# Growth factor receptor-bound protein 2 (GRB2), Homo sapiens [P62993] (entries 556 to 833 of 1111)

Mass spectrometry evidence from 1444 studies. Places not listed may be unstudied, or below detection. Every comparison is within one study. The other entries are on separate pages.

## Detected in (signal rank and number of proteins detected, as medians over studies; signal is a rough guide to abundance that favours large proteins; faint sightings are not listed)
- pancreatic tumor stroma — rank 970 of 1900 (1 study)
- prostate cancer organoids — rank 1900 of 7100 (1 study)
- muscle-tendon tissue — rank 1200 of 3000 (1 study)
- NCH82 cells — rank 1100 of 2600 (1 study)
- kidney tubular epithelial cells — rank 2100 of 9200 (1 study)
- jejunal enteroids — rank 1800 of 6700 (1 study)
- glomerulus — rank 960 of 1800 (4 studies, 500 to 1100)
- OVCAR-3 cells — rank 1900 of 7300 (3 studies, 710 to 2800)
- SW480 and SW620 cells — rank 1400 of 3700 (1 study)
- tear fluid — rank 1200 of 2700 (6 studies, 910 to 1200)
- fibroblastic foci — rank 1000 of 2000 (2 studies, 910 to 1100)
- HPDE cells — rank 1100 of 2500 (1 study)
- epidermal keratinocytes — rank 1300 of 3400 (2 studies, 960 to 1700)
- fibroblasts — rank 1900 of 6800 (5 studies, 1600 to 2300)
- AsPC-1 cells — rank 1400 of 4000 (3 studies, 1400 to 1900)
- GSC456 glioblastoma stem cells — rank 1900 of 7000 (1 study)
- Capan-2 cells — rank 1100 of 2400 (3 studies, 1100 to 1200)
- Ewing sarcoma xenograft tumors (Homo sapiens with Mus musculus) — rank 1700 of 5600 (1 study)
- breast — rank 1500 of 4200 (4 studies, 1100 to 1900)
- PL45 cells — rank 1100 of 2500 (1 study)
- iPSC-derived cardiomyocytes — rank 1800 of 6000 (7 studies, 940 to 2600)
- HFFF-TERT fibroblasts (Homo sapiens with Human betaherpesvirus 5) — rank 1900 of 7000 (2 studies, 1300 to 2500)
- IGROV1 cells — rank 1600 of 5200 (1 study)
- Huh7 cells (Homo sapiens with Severe acute respiratory syndrome coronavirus 2) — rank 1800 of 5900 (2 studies, 1600 to 1900)
- exocrine pancreas — rank 1700 of 5800 (2 studies, 1400 to 2100)
- GP2d cells — rank 1800 of 6200 (1 study)
- cerebellar cortex — rank 780 of 1100 (2 studies, 510 to 1000)
- A549 cells (Homo sapiens with Human adenovirus C serotype 5) — rank 1700 of 5600 (1 study)
- SU-DIPGXIII cells — rank 1200 of 2600 (1 study)
- transplanted colon organoids — rank 1600 of 4700 (1 study)
- oral squamous cell carcinoma — rank 1600 of 4600 (1 study)
- blood serum — rank 840 of 1300 (1 study)
- sputum — rank 990 of 1800 (3 studies, 400 to 1000)
- craniopharyngioma — rank 1400 of 3600 (1 study)
- valve interstitial cells — rank 2000 of 7600 (1 study)
- Ishikawa cells — rank 1700 of 5400 (2 studies, 1400 to 2100)
- HGEK-16 gingival keratinocytes (Homo sapiens with Aggregatibacter aphrophilus) — rank 1300 of 3300 (1 study)
- HFF-1 cells — rank 1600 of 4700 (4 studies, 1200 to 1900)
- A375R cells — rank 1800 of 5600 (1 study)
- SW1990 cells — rank 2000 of 7000 (1 study)
- KURAMOCHI cells — rank 1700 of 5100 (1 study)
- 22Rv1 cells — rank 1700 of 5100 (9 studies, middle half 1300 to 1900)
- pancreatic tumor epithelium — rank 1300 of 3200 (1 study)
- visceral adipose tissue — rank 1100 of 2300 (3 studies, 790 to 1200)
- SeAx cells — rank 1400 of 3500 (1 study)
- olfactory neuroepithelial cells — rank 1300 of 2900 (1 study)
- pancreatic cancer cell lines — rank 1400 of 3500 (1 study)
- MelJuSo cells — rank 1700 of 5000 (2 studies, 1100 to 2200)
- HFF-1 cells (Homo sapiens with Human betaherpesvirus 5) — rank 1700 of 5100 (1 study)
- left ventricle — rank 1700 of 5000 (5 studies, 1100 to 2100)
- mature scar — rank 890 of 1400 (1 study)
- LM3 cells — rank 1700 of 5300 (1 study)
- Huh-7 Lunet cells — rank 1200 of 2700 (1 study)
- mesangial cells — rank 2000 of 6800 (1 study)
- patient-derived glioblastoma cells — rank 1500 of 4100 (1 study)
- UM-UC-3 cells — rank 1500 of 4100 (2 studies, 1200 to 1900)
- bone marrow stromal stem cells — rank 1500 of 3700 (1 study)
- dermal fibroblasts — rank 1800 of 5300 (10 studies, middle half 1600 to 2000)
- differentiated neural progenitor cells — rank 1800 of 5900 (1 study)
- cardiac organoids — rank 1700 of 5200 (2 studies, 1700 to 1800)
- skin fibroblasts — rank 1500 of 4100 (8 studies, middle half 1300 to 1700)
- anus — rank 1200 of 2600 (1 study)
- prostate — rank 1200 of 2500 (3 studies, 860 to 1500)
- NUGC cells — rank 1100 of 2200 (1 study)
- CaOV3 cells — rank 1700 of 5000 (1 study)
- frontal lobe — rank 1300 of 3000 (1 study)
- glomeruli — rank 970 of 1600 (3 studies, 340 to 1000)
- Tig120 fibroblasts — rank 1400 of 3500 (1 study)
- MDA-MB-231-LM2 cells — rank 1800 of 5600 (1 study)
- MO3.13 cells — rank 1200 of 2600 (2 studies, 1100 to 1400)
- myocardium — rank 1300 of 2800 (1 study)
- amygdala — rank 1000 of 1700 (1 study)
- thyroid — rank 1100 of 2100 (2 studies, 1000 to 1200)
- limbal epithelial stem cells — rank 1600 of 4100 (1 study)
- CFPAC-1 cells — rank 1100 of 2200 (2 studies, 1000 to 1300)
- A549 cells (Homo sapiens with Severe acute respiratory syndrome coronavirus 2) — rank 1600 of 4100 (4 studies, 1400 to 1600)
- HFFF-TERT fibroblasts (Homo sapiens with Vaccinia virus) — rank 2000 of 6900 (2 studies, 1700 to 2400)
- nasal epithelium ALI culture — rank 1600 of 4300 (1 study)
- intestine — rank 1200 of 2400 (2 studies, 960 to 1400)
- synovial membrane — rank 2100 of 7000 (1 study)
- differentiated SH-SY5Y cells — rank 900 of 1300 (1 study)
- heart left ventricle — rank 1800 of 5500 (3 studies, 1000 to 2600)
- NCI-H1975 cells — rank 1800 of 5500 (2 studies, 1800 to 1900)
- LN-229 cells — rank 1300 of 2900 (1 study)
- nasal epithelium ALI culture (Homo sapiens with Severe acute respiratory syndrome coronavirus 2) — rank 1600 of 4300 (1 study)
- OE19 cells — rank 1400 of 3200 (1 study)
- SQ20B cells — rank 1400 of 3200 (1 study)
- nasal mucosa — rank 1600 of 4000 (1 study)
- adipose-derived stem cells — rank 1400 of 3100 (1 study)
- PC-3 and PC-3M cells — rank 1300 of 2600 (1 study)
- liver — rank 1800 of 4800 (16 studies, middle half 1600 to 2000)
- ERα-CALUX cells — rank 1700 of 4700 (1 study)
- PeTa cells — rank 1500 of 3700 (1 study)
- NCI-H1568 cells — rank 2100 of 7200 (1 study)
- H4 neuroglioma cells — rank 1500 of 3500 (1 study)
- granulosa cells — rank 1600 of 4000 (4 studies, 1400 to 2700)
- pancreatic stellate cells — rank 1300 of 2800 (2 studies, 900 to 1800)
- HFFF-TERT fibroblasts — rank 2100 of 6900 (2 studies, 1900 to 2300)
- BEAS-2B cells — rank 1800 of 5100 (2 studies, 1300 to 2300)
- Hs 766T cells — rank 1200 of 2100 (1 study)
- pancreas — rank 1700 of 4500 (5 studies, 990 to 2100)
- primary hepatocytes — rank 1900 of 5400 (2 studies, 1700 to 2100)
- SK-N-SH cells — rank 1500 of 3300 (1 study)
- glioma stem cells — rank 2200 of 7000 (3 studies, 1100 to 2500)
- decidua — rank 1100 of 1900 (1 study)
- testis — rank 2000 of 5700 (1 study)
- RPTEC/TERT1 cells — rank 1500 of 3300 (2 studies, 1300 to 1700)
- glioblastoma primary cells — rank 1500 of 3200 (1 study)
- kidney cortex — rank 2000 of 6200 (1 study)
- WaGa cells (Homo sapiens with Merkel cell polyomavirus) — rank 1700 of 4200 (1 study)
- organotypic epidermis — rank 2100 of 6700 (1 study)
- kidney — rank 1400 of 3100 (6 studies, 610 to 2100)
- bone marrow mesenchymal stromal cells — rank 1800 of 4800 (2 studies, 1700 to 1900)
- tumor pericytes — rank 2000 of 5600 (1 study)
- keratinocytes — rank 1700 of 4100 (6 studies, 1200 to 2800)
- VM-Cub-1 cells — rank 1300 of 2400 (1 study)
- liver spheroids — rank 2000 of 5900 (1 study)
- epithelium overlying fibroblastic foci — rank 1300 of 2500 (1 study)
- UMRC-2 cells — rank 1300 of 2400 (1 study)
- lymph node — rank 1200 of 2000 (1 study)
- honeycomb cyst airway — rank 1600 of 3500 (1 study)
- SK-BR-3 cells — rank 2000 of 5600 (3 studies, 1500 to 2300)
- diffuse intrinsic pontine glioma cells — rank 1400 of 2600 (1 study)
- MEL202 R625G-DEG cells — rank 2400 of 7900 (1 study)
- KM12L4a cells — rank 2000 of 5600 (1 study)
- LNCaP-abl cells — rank 1100 of 1900 (1 study)
- right atrial appendage — rank 1700 of 3900 (1 study)
- Hs 578T cells — rank 2000 of 5600 (2 studies, 1700 to 2300)
- retinal pigment epithelium — rank 2200 of 7100 (1 study)
- ARPE-19 cells — rank 2200 of 6600 (2 studies, 1700 to 2600)
- RCC4 cells — rank 2100 of 6300 (1 study)
- lentoid bodies — rank 2500 of 8700 (1 study)
- alveolar type 2 epithelial cells — rank 1400 of 2600 (1 study)
- OE33 cells — rank 2000 of 5500 (1 study)
- MDA-MB-436 cells — rank 1100 of 1600 (1 study)
- EBC-1 cells — rank 1900 of 5000 (2 studies, 1600 to 2200)
- HGEK-16 gingival keratinocytes — rank 1500 of 3100 (1 study)
- NLF cells — rank 1600 of 3600 (1 study)
- adipocytes — rank 1700 of 3700 (2 studies, 1300 to 2000)
- fibroblasts (Homo sapiens with Murine respirovirus) — rank 2300 of 7300 (1 study)
- cardiac fibroblasts — rank 1700 of 3900 (1 study)
- stem cell-derived cardiomyocyte aggregates — rank 1700 of 4000 (1 study)
- esophageal epithelium — rank 1400 of 2500 (1 study)
- OKF6/TERT1 cells — rank 1800 of 4100 (1 study)
- KGN cells — rank 1800 of 4100 (3 studies, 1600 to 1800)
- SiHa cells (Homo sapiens with Human papillomavirus type 16) — rank 1700 of 3900 (1 study)
- PEO1 cells — rank 2200 of 6300 (1 study)
- AML blasts — rank 2100 of 5800 (2 studies, 850 to 3400)
- MCF7-TR cells — rank 1600 of 3100 (1 study)
- bone marrow mesenchymal progenitor cells — rank 1600 of 3500 (1 study)
- heart — rank 1700 of 3500 (4 studies, 930 to 1800)
- SK-N-SH cells (Homo sapiens with West Nile virus) — rank 1600 of 3200 (1 study)
- NCI-H1650 cells — rank 1600 of 3300 (1 study)
- bone marrow reticulocytes — rank 1200 of 1700 (1 study)
- SUIT-2 cells — rank 1300 of 2300 (2 studies, 1200 to 1500)
- OMM2.5 cells — rank 1600 of 3400 (1 study)
- RERF-LC-KJ cells — rank 1600 of 3300 (1 study)
- iPSC-derived cardiac cells — rank 2400 of 6800 (1 study)
- endometrium — rank 1800 of 4000 (1 study)
- internal thoracic artery endothelial cells — rank 1600 of 3000 (1 study)
- HaCaT cells (Homo sapiens with Human alphaherpesvirus 1) — rank 2200 of 5800 (1 study)
- breast cell lines — rank 1400 of 2300 (1 study)
- SK-N-SH cells (Homo sapiens with Japanese encephalitis virus) — rank 1600 of 3200 (1 study)
- MNT-1 cells — rank 2200 of 5800 (2 studies, 2000 to 2300)
- BT40 cells — rank 2000 of 4600 (1 study)
- anterior lens capsule — rank 2100 of 5500 (1 study)
- pancreatic islets — rank 2000 of 4700 (3 studies, 1200 to 2600)
- blastocyst — rank 2200 of 5800 (1 study)
- ovarian carcinoma — rank 1900 of 4400 (1 study)
- mitral valve — rank 1600 of 3000 (1 study)
- iPSC-derived endothelial cells — rank 2400 of 6700 (1 study)
- placenta — rank 1500 of 2500 (1 study)
- MCF10A cells — rank 2300 of 6300 (7 studies, 1900 to 3500)
- CHME3 cells — rank 1800 of 3800 (1 study)
- IMR-32 cells — rank 1700 of 3200 (1 study)
- OCI cells — rank 1500 of 2600 (1 study)
- cytotrophoblast progenitor cells — rank 1600 of 2900 (1 study)
- HFFF-TERT fibroblasts (Homo sapiens with human cytomegalovirus) — rank 2300 of 5800 (1 study)
- A673 cells — rank 2300 of 5900 (2 studies, 2200 to 2400)
- paraganglioma — rank 1800 of 3500 (1 study)
- liver sinusoidal endothelial cells — rank 2500 of 6800 (1 study)
- skeletal muscle myotubes — rank 1800 of 3400 (2 studies, 1600 to 2000)
- JSQ-3 cells — rank 1700 of 3300 (1 study)
- COR-L24 cells — rank 2800 of 8500 (1 study)
- SUM159PT cells — rank 2300 of 5600 (5 studies, 980 to 3100)
- N/TERT-1 keratinocytes — rank 2500 of 6900 (1 study)
- iPSC-derived astrocytes — rank 2500 of 6800 (4 studies, 1100 to 3200)
- cultured adipocytes — rank 2400 of 6000 (1 study)
- skin — rank 1800 of 3400 (9 studies, middle half 1100 to 2000)
- hESC-derived organoids — rank 2600 of 7200 (1 study)
- C-28/I2 cells — rank 1900 of 3800 (1 study)
- AMO-1 cells — rank 2300 of 5300 (1 study)
- SK-HEP-1 cells — rank 1900 of 3600 (1 study)
- NCI-H838 cells — rank 1800 of 3100 (1 study)
- middle temporal gyrus — rank 1800 of 3200 (1 study)
- small airway — rank 1600 of 2600 (1 study)
- HepaRG cells — rank 1500 of 2300 (2 studies)
- foreskin fibroblasts — rank 1700 of 3000 (3 studies, 1400 to 1800)
- sensorimotor cortex — rank 1800 of 3200 (1 study)
- midbrain organoids — rank 2100 of 4400 (2 studies, 880 to 3300)
- HBEC3-KT cells — rank 2200 of 4600 (1 study)
- HFF-1 cells (Homo sapiens with Monkeypox virus) — rank 1800 of 3000 (1 study)
- proximal tubular epithelial cells — rank 2600 of 6400 (1 study)
- A431/CCKBR cells — rank 1900 of 3500 (1 study)
- occipital artery — rank 2100 of 4200 (1 study)
- low-grade serous ovarian cancer cells — rank 1900 of 3400 (1 study)
- HFE145 cells — rank 1600 of 2400 (1 study)
- hepatic stellate cells — rank 2600 of 6400 (1 study)
- H4 cells — rank 2300 of 5100 (1 study)
- mesenchymal stem cells — rank 2600 of 6300 (3 studies, 1500 to 3500)
- NCI-H660 cells — rank 3200 of 9500 (1 study)
- SF188 cells — rank 1700 of 2800 (1 study)
- urine — rank 1600 of 2300 (1 study)
- patient-derived tumoroids — rank 2700 of 6600 (1 study)
- RD cells (Homo sapiens with Enterovirus A71) — rank 1700 of 2600 (1 study)
- EA.hy926 cells — rank 3000 of 7900 (2 studies, 2200 to 3800)
- iris — rank 1800 of 2800 (1 study)
- NCI-H2030 cells — rank 2500 of 5600 (2 studies, 2000 to 3100)
- NBL-S cells — rank 2100 of 3900 (1 study)
- meibomian gland carcinoma cells — rank 2100 of 3800 (1 study)
- TT cells — rank 3100 of 8100 (1 study)
- SCC13 cells — rank 2300 of 4400 (1 study)
- hepatocytes — rank 2200 of 4000 (4 studies, 1900 to 3100)
- temporal cortex — rank 2400 of 4800 (2 studies, 1900 to 2900)
- OV231 cells — rank 2900 of 7200 (1 study)
- placental villi — rank 2000 of 3200 (1 study)
- brown adipocytes — rank 1900 of 3100 (1 study)
- MFM223 and MDA-MB-231 cells — rank 2900 of 6900 (1 study)
- placental villi (Homo sapiens with Zika virus) — rank 2000 of 3200 (1 study)
- VL-17A cells — rank 2800 of 6100 (1 study)
- epithelial cells — rank 1900 of 2900 (1 study)
- HCCLM3 cells — rank 2700 of 5800 (1 study)
- myotubes — rank 2500 of 4800 (1 study)
- BxPC-3 cells — rank 2100 of 3300 (3 studies, 960 to 2100)
- olfactory mucosa — rank 2100 of 3300 (1 study)
- H1975 cells — rank 2000 of 3000 (1 study)
- H226 cells — rank 2100 of 3100 (1 study)
- HLE-B3 cells — rank 2500 of 4600 (1 study)
- kidney tubulointerstitium — rank 3200 of 6800 (1 study)
- brainstem organoids — rank 2100 of 3000 (1 study)
- ABC-1 cells — rank 2200 of 3300 (1 study)
- cardiac microtissue — rank 2200 of 3300 (1 study)
- metastatic pancreatic ductal adenocarcinoma tumor — rank 3200 of 7000 (1 study)
- 3D bone model — rank 2300 of 3300 (1 study)
- KYSE-270 cells — rank 3600 of 8300 (1 study)
- hepatocyte spheroids — rank 2200 of 3200 (1 study)
- hematopoietic stem cells — rank 2300 of 3500 (1 study)
- temporal artery — rank 2700 of 4200 (1 study)
- kidney tubules — rank 2900 of 5000 (1 study)
- SU.86.86 cells — rank 3700 of 7900 (1 study)
- NCI-H929 cells — rank 4200 of 8500 (1 study)
- SCaBER cells — rank 3400 of 5400 (1 study)
- QBI-293 cells — rank 3900 of 7000 (1 study)
- cultured breast cell line — rank 4000 of 6900 (1 study)
- placenta barrier model — rank 4500 of 7000 (1 study)

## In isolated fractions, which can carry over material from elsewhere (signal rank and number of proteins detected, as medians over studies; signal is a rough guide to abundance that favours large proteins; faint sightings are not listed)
- monocyte-derived macrophages, culture medium — rank 6 of 930 (1 study)
- MOLM-14 cells, extracellular vesicles — rank 52 of 2800 (1 study)
- hippocampus, lysis buffer extract — rank 210 of 4300 (1 study)
- IMR-90 cells, soluble fraction — rank 290 of 7100 (1 study)
- SU-DHL-5 cells, chromatin — rank 230 of 3400 (1 study)
- HIPEC cells, extracellular vesicles — rank 180 of 2200 (1 study)
- fibroblasts, virions (human cytomegalovirus with Homo sapiens) — rank 80 of 400 (1 study)
- SK-MEL-147 cells, extracellular vesicles — rank 100 of 500 (1 study)
- HIPEC cells, extracellular vesicles (Homo sapiens with Human betaherpesvirus 5) — rank 270 of 2300 (1 study)
- bone marrow mesenchymal stromal cells, culture medium — rank 260 of 1900 (1 study)
- neutrophils, cytosol — rank 230 of 1500 (1 study)
- WI-26 fibroblasts, culture medium — rank 270 of 2000 (1 study)
- K562 cells, NP-40-soluble fraction — rank 460 of 5400 (1 study)
- LS1034 cells, culture medium — rank 480 of 5700 (1 study)
- 3D bone model, culture medium — rank 310 of 2300 (1 study)
- PLB-985 cells, extracellular vesicles (Homo sapiens with Aspergillus fumigatus) — rank 270 of 1500 (1 study)
- platelets, secretome — rank 310 of 1900 (1 study)
- NCI-H2081 cells, culture medium — rank 270 of 1400 (1 study)
- MDA-MB-231 cells, extracellular vesicles — rank 300 of 1800 (1 study)
- fetal cortex cerebroids, cellular CHAPS-soluble fraction — rank 380 of 2700 (1 study)
- LAPC-4 cells, extracellular vesicles — rank 550 of 5600 (1 study)
- leukocyte- and platelet-rich fibrin, culture medium — rank 220 of 900 (1 study)
- iPSC-derived motor neurons, synaptosomes — rank 430 of 3300 (1 study)